Bos taurus COX5B Cytochrome c oxidase subunit 5B, mitochondrial

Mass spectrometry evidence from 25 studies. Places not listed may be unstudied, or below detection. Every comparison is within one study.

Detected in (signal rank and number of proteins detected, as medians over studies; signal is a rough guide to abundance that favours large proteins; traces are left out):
* sperm	rank 130 of 1700 (3 studies, 59 to 220)
* testis	rank 410 of 4400 (1 study)
* skeletal muscle	rank 220 of 590 (2 studies, 170 to 280)
* granulosa cells	rank 690 of 4100 (1 study)
* liver	rank 290 of 720 (1 study)
* cerebral cortex	rank 420 of 1200 (1 study)
* corpus luteum	rank 510 of 1700 (1 study)
* MDBK cells (Bos taurus with Caprine alphaherpesvirus 1)	rank 740 of 3100 (1 study)
* MDBK cells	rank 800 of 3100 (1 study)
* anterior pituitary	rank 880 of 3800 (1 study)
* cumulus cells	rank 670 of 2100 (1 study)
* kidney	rank 1100 of 5200 (1 study)
* endometrial epithelial cells	rank 630 of 1700 (1 study)
* rumen epithelium	rank 860 of 3000 (1 study)
* blastocyst	rank 900 of 2200 (2 studies, 750 to 1000)
* arcuate nucleus	rank 1300 of 4300 (1 study)
* 4-6 cell embryo	rank 880 of 1600 (1 study)
* 8-12 cell embryo	rank 950 of 1600 (1 study)
* myoblasts	rank 3000 of 4800 (1 study)

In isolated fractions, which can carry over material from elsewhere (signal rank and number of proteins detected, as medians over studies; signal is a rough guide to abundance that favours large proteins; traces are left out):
* heart, mitochondria	rank 42 of 3500 (1 study)
* retinal rod outer segment discs, membranes	rank 35 of 380 (1 study)
* liver, membranes	rank 99 of 1000 (1 study)
* rod outer segments, membranes	rank 190 of 2900 (1 study)
* oviduct, decellularized extracellular matrix	rank 350 of 2500 (1 study)
* endometrium, decellularized extracellular matrix	rank 390 of 1900 (1 study)
* ovarian cortex, decellularized extracellular matrix	rank 400 of 1900 (1 study)
* ovarian medulla, decellularized extracellular matrix	rank 510 of 2200 (1 study)

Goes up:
* estrous cycle day 8-12 vs day 5-7 [corpus luteum of German Fleckvieh dairy cows]: 2× (n=8)
* conventional differentiation medium vs undifferentiated myoblasts in myoblast medium [primary bovine myoblast lines derived from skeletal muscle and expanded in culture]: 1.5× (n=2)

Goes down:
* pregnancy month >7 vs month 1-2 [corpus luteum of German Fleckvieh dairy cows]: 3.2× (n=8)